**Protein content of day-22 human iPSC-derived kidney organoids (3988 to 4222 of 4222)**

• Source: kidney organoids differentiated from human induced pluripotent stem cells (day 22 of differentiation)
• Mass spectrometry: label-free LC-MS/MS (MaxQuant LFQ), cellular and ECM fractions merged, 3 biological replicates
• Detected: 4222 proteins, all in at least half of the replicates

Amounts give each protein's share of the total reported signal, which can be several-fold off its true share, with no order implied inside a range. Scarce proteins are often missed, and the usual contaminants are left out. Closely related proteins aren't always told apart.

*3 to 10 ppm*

| Gene name | Name |
| --- | --- |
| A8K3K1 | cDNA FLJ78096, highly similar to Homo sapiens actin, alpha, cardiac muscle (ACTC), mRNA |
| ABR | Active breakpoint cluster region-related protein |
| ACSL4 | Long-chain-fatty-acid--CoA ligase 4 |
| ACTA2/ACTG2 | Actin, aortic smooth muscle |
| ADA | Adenosine deaminase |
| ADGRE5 | Adhesion G protein-coupled receptor E5 |
| ADGRL1 | Adhesion G protein-coupled receptor L1 |
| ADISSP | Adipose-secreted signaling protein |
| AKT1S1 | Proline-rich AKT1 substrate 1 |
| ANPEP | Aminopeptidase N |
| ARHGEF1 | Rho guanine nucleotide exchange factor 1 |
| ARMCX1 | Armadillo repeat-containing X-linked protein 1 |
| ARRB2 | Beta-arrestin-2 |
| ARVCF | Splicing regulator ARVCF |
| ATP9A | Probable phospholipid-transporting ATPase IIA |
| AURKB | Aurora kinase B |
| BEND7 | BEN domain-containing protein 7 |
| BRI3BP | BRI3-binding protein |
| CAMK1D | Calcium/calmodulin-dependent protein kinase type 1D |
| CAMLG | Guided entry of tail-anchored proteins factor CAMLG |
| CAMSAP1 | Calmodulin-regulated spectrin-associated protein 1 |
| CAPS | Calcyphosin |
| CBS | Cystathionine beta-synthase |
| CCDC134 | Coiled-coil domain-containing protein 134 |
| CD109 | CD109 antigen |
| CD99L2 | CD99 antigen-like protein 2 |
| CEP170 | Centrosomal protein of 170 kDa |
| CEP41 | Centrosomal protein of 41 kDa |
| CHAF1B | Chromatin assembly factor 1 subunit B |
| CHCHD6 | MICOS complex subunit MIC25 |
| CHD7 | Chromodomain-helicase-DNA-binding protein 7 |
| CLTB | Clathrin light chain B |
| CMIP | C-Maf-inducing protein |
| CNRIP1 | CB1 cannabinoid receptor-interacting protein 1 |
| CNTNAP2 | Contactin-associated protein-like 2 |
| COL21A1 | Collagen alpha-1(XXI) chain |
| COMMD5 | COMM domain-containing protein 5 |
| COX15 | Heme A synthase COX15 |
| CPS1 | Carbamoyl-phosphate synthase [ammonia], mitochondrial |
| CRISPLD1 | Cysteine-rich secretory protein LCCL domain-containing 1 |
| CRYAB | Alpha-crystallin B chain |
| CTNNA2 | Catenin alpha-2 |
| DHX16 | Pre-mRNA-splicing factor ATP-dependent RNA helicase DHX16 |
| DHX35 | Probable ATP-dependent RNA helicase DHX35 |
| DIS3 | Exosome complex exonuclease RRP44 |
| EDNRA | Endothelin-1 receptor |
| EEF1A2 | Elongation factor 1-alpha 2 |
| EFL1 | Elongation factor-like GTPase 1 |
| EGLN1 | Egl nine homolog 1 |
| EHBP1 | EH domain-binding protein 1 |
| ELAVL2 | ELAV-like protein 2 |
| EMSY | BRCA2-interacting transcriptional repressor EMSY |
| EMX2 | Homeobox protein EMX2 |
| ENO3 | Beta-enolase |
| EPHB3 | Ephrin type-B receptor 3 |
| ERCC1 | DNA excision repair protein ERCC-1 |
| EVL | Ena/VASP-like protein |
| EXD2 | Exonuclease 3'-5' domain-containing protein 2 |
| EXOC6B | Exocyst complex component 6B |
| FAP | Prolyl endopeptidase FAP |
| FBXO30 | F-box only protein 30 |
| FMNL2 | Formin-like protein 2 |
| FMOD | Fibromodulin |
| GABARAPL2 | Gamma-aminobutyric acid receptor-associated protein-like 2 |
| GAS1 | Growth arrest-specific protein 1 |
| GATAD2A | Transcriptional repressor p66-alpha |
| GDAP1 | Ganglioside-induced differentiation-associated protein 1 |
| GDPD1 | Lysophospholipase D GDPD1 |
| GK/GK3 | Glycerol kinase |
| GNB4 | Guanine nucleotide-binding protein subunit beta-4 |
| GNE | Bifunctional UDP-N-acetylglucosamine 2-epimerase/N-acetylmannosamine kinase |
| GSPT2 | Eukaryotic peptide chain release factor GTP-binding subunit ERF3B |
| HDAC8 | Histone deacetylase 8 |
| HEPH | Hephaestin |
| HIC1 | Hypermethylated in cancer 1 protein |
| HOXA10 | Homeobox protein Hox-A10 |
| HTRA3 | Serine protease HTRA3 |
| HVCN1 | Voltage-gated hydrogen channel 1 |
| IDUA | Alpha-L-iduronidase |
| IGFBP5 | Insulin-like growth factor-binding protein 5 |
| IGLON5 | IgLON family member 5 |
| INPP4A | Inositol polyphosphate-4-phosphatase type I A |
| ITGA9 | Integrin alpha-9 |
| JMJD6 | Bifunctional arginine demethylase and lysyl-hydroxylase JMJD6 |
| KDM3A | Lysine-specific demethylase 3A |
| KIAA1211 | KIAA1211 protein |
| KIF3A | Kinesin-like protein KIF3A |
| KLC2 | Kinesin light chain 2 |
| LGALS3 | Galectin-3 |
| LIMCH1 | LIM and calponin homology domains-containing protein 1 |
| LIN7A | Protein lin-7 homolog A |
| LOXL2 | Lysyl oxidase homolog 2 |
| LPAR1 | Lysophosphatidic acid receptor 1 |
| LRWD1 | Leucine-rich repeat and WD repeat-containing protein 1 |
| LTBP4 | Latent-transforming growth factor beta-binding protein 4 |
| LUM | Lumican |
| MALT1 | Mucosa-associated lymphoid tissue lymphoma translocation protein 1 |
| MANBA | Beta-mannosidase |
| MAP7D1 | MAP7 domain-containing protein 1 |
| MAPK8IP3 | C-Jun-amino-terminal kinase-interacting protein 3 |
| MAPRE3 | Microtubule-associated protein RP/EB family member 3 |
| MAPT | Microtubule-associated protein tau |
| MARK3 | MAP/microtubule affinity-regulating kinase 3 |
| MARVELD1 | MARVEL domain-containing protein 1 |
| MAU2 | MAU2 chromatid cohesion factor homolog |
| MBD3 | Methyl-CpG-binding domain protein 3 |
| METTL16 | RNA N(6)-adenosine-methyltransferase METTL16 |
| METTL26 | Methyltransferase-like 26 |
| MEX3A | RNA-binding protein MEX3A |
| MGRN1 | E3 ubiquitin-protein ligase MGRN1 |
| MMP23B | Matrix metalloproteinase-23 |
| MPP2 | MAGUK p55 subfamily member 2 |
| MSL3 | MSL complex subunit 3 |
| MTFR1L | Mitochondrial fission regulator 1-like |
| MTHFR | Methylenetetrahydrofolate reductase (NADPH) |
| MTX3 | Metaxin-3 |
| MVK | Mevalonate kinase |
| MYH11 | Myosin-11 |
| MYL4 | Myosin light chain 4 |
| NAPG | Gamma-soluble NSF attachment protein |
| NAV1 | Neuron navigator 1 |
| NCAPD2 | Condensin complex subunit 1 |
| NCOR1 | Nuclear receptor corepressor 1 |
| NFIA | Nuclear factor 1 A-type |
| NFIB | Nuclear factor 1 B-type |
| NME4 | Nucleoside diphosphate kinase, mitochondrial |
| NOVA1 | RNA-binding protein Nova-1 |
| NRCAM | Neuronal cell adhesion molecule |
| NSMCE4A | Non-structural maintenance of chromosomes element 4 homolog A |
| NTM | Neurotrimin |
| NUDT1 | Oxidized purine nucleoside triphosphate hydrolase |
| NUDT2 | Bis(5'-nucleosyl)-tetraphosphatase [asymmetrical] |
| NVL | Nuclear valosin-containing protein-like |
| OBSL1 | Obscurin-like protein 1 |
| OLFML1 | Olfactomedin-like protein 1 |
| OTULIN | Ubiquitin thioesterase otulin |
| PDE5A | cGMP-specific 3',5'-cyclic phosphodiesterase |
| PDGFRA | Platelet-derived growth factor receptor alpha |
| PDK1 | [Pyruvate dehydrogenase (acetyl-transferring)] kinase isozyme 1, mitochondrial |
| PEA15 | Astrocytic phosphoprotein PEA-15 |
| PFKFB4 | 6-phosphofructo-2-kinase/fructose-2,6-bisphosphatase 4 |
| PIP5K1A | Phosphatidylinositol 4-phosphate 5-kinase type-1 alpha |
| PLCD1 | 1-phosphatidylinositol 4,5-bisphosphate phosphodiesterase delta-1 |
| PLXNA3 | Plexin-A3 |
| POLR2I | DNA-directed RNA polymerase II subunit RPB9 |
| POP1 | Ribonucleases P/MRP protein subunit POP1 |
| PRELP | Prolargin |
| PRNP | Major prion protein |
| PRPSAP1 | Phosphoribosyl pyrophosphate synthase-associated protein 1 |
| PRTFDC1 | Phosphoribosyltransferase domain-containing protein 1 |
| PRUNE1 | Exopolyphosphatase PRUNE1 |
| PSMG2 | Proteasome assembly chaperone 2 |
| PTPRG | Receptor-type tyrosine-protein phosphatase gamma |
| RAB38 | Ras-related protein Rab-38 |
| RALA | Ras-related protein Ral-A |
| RANBP6 | Ran-binding protein 6 |
| RANBP9 | Ran-binding protein 9 |
| RAPH1 | Ras-associated and pleckstrin homology domains-containing protein 1 |
| RIOX1 | Ribosomal oxygenase 1 |
| RPL26 | Large ribosomal subunit protein uL24 |
| RTN1 | Reticulon-1 |
| SARM1 | NAD(+) hydrolase SARM1 |
| SDAD1 | Protein SDA1 homolog |
| SEC11C | Signal peptidase complex catalytic subunit SEC11C |
| SEMA3C | Semaphorin-3C |
| SEPTIN5 | Septin-5 |
| SERPINI1 | Neuroserpin |
| SFRP1 | Secreted frizzled-related protein 1 |
| SLC2A3/SLC2A14 | Solute carrier family 2, facilitated glucose transporter member 3 |
| SMG9 | Nonsense-mediated mRNA decay factor SMG9 |
| SORBS1 | Sorbin and SH3 domain-containing protein 1 |
| SPECC1L | Cytospin-A |
| SPTBN2 | Spectrin beta chain, non-erythrocytic 2 |
| STK26 | Serine/threonine-protein kinase 26 |
| SYK | Tyrosine-protein kinase SYK |
| TAF9B/TAF9 | Transcription initiation factor TFIID subunit 9B |
| TAGLN3 | Transgelin-3 |
| TENM4 | Teneurin-4 |
| THUMPD3 | tRNA (guanine(6)-N(2))-methyltransferase THUMP3 |
| TMEM119 | Transmembrane protein 119 |
| TMEM35A | Novel acetylcholine receptor chaperone |
| TRIM26 | Tripartite motif-containing protein 26 |
| TRIP13 | Pachytene checkpoint protein 2 homolog |
| TSPAN13 | Tetraspanin-13 |
| TTC5 | Tetratricopeptide repeat protein 5 |
| TTN | Titin |
| UBA5 | Ubiquitin-like modifier-activating enzyme 5 |
| UBAC2 | Ubiquitin-associated domain-containing protein 2 |
| UBR1 | E3 ubiquitin-protein ligase UBR1 |
| UBTD1/UBTD2 | Ubiquitin domain-containing protein 1 |
| URB1 | Nucleolar pre-ribosomal-associated protein 1 |
| URI1 | Unconventional prefoldin RPB5 interactor 1 |
| VANGL2 | Vang-like protein 2 |
| VEZT | Vezatin |
| WDR70 | WD repeat-containing protein 70 |
| WNT5A | Protein Wnt-5a |
| ZC2HC1A | Zinc finger C2HC domain-containing protein 1A |
| ZDHHC4 | Palmitoyltransferase ZDHHC4 |
| ZKSCAN1 | Zinc finger protein with KRAB and SCAN domains 1 |
| ZNF358 | Zinc finger protein 358 |
| ZNF423 | Zinc finger protein 423 |
| ZNF462 | Zinc finger protein 462 |
| ZNF629 | Zinc finger protein 629 |
| ZNF658B/ZNF658 | Zinc finger protein 658B |

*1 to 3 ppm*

| Gene | Description |
| --- | --- |
| ASPN | Asporin |
| ATAT1 | Alpha-tubulin N-acetyltransferase 1 |
| ATP1A3 | Sodium/potassium-transporting ATPase subunit alpha-3 |
| CNTNAP1 | Contactin-associated protein 1 |
| CYP1B1 | Cytochrome P450, family 1, subfamily B, polypeptide 1, isoform CRA_a |
| GBP1 | Guanylate-binding protein 1 |
| GPM6A | Neuronal membrane glycoprotein M6-a |
| IGFBP2 | Insulin-like growth factor-binding protein 2 |
| INA | Alpha-internexin |
| MATN2 | Matrilin-2 |
| MYH3 | Myosin-3 |
| NBEA | Neurobeachin |
| NEFM | Neurofilament medium polypeptide |
| NF2 | Merlin |
| PGM2L1 | Glucose 1,6-bisphosphate synthase |
| PHYHIPL | Phytanoyl-CoA hydroxylase-interacting protein-like |
| PRPH | Peripherin |
| RUFY3 | Protein RUFY3 |
| SYNPO2 | Synaptopodin-2 |
| SYT1 | Synaptotagmin-1 |
| THSD4 | Thrombospondin type-1 domain-containing protein 4 |
| VAT1L | Synaptic vesicle membrane protein VAT-1 homolog-like |
| VLDLR | Very low-density lipoprotein receptor |
| WASF1 | Actin-binding protein WASF1 |

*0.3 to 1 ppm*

| Gene name | Protein |
| --- | --- |
| CYFIP2 | Cytoplasmic FMR1-interacting protein 2 |
| GAP43 | Neuromodulin |
| L1CAM | Neural cell adhesion molecule L1 |
| MAP2 | Microtubule-associated protein 2 |
| SV2A | Synaptic vesicle glycoprotein 2A |

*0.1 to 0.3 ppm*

| Gene | Protein name |
| --- | --- |
| DCX | Neuronal migration protein doublecortin |
| PTBP2 | Polypyrimidine tract-binding protein 2 |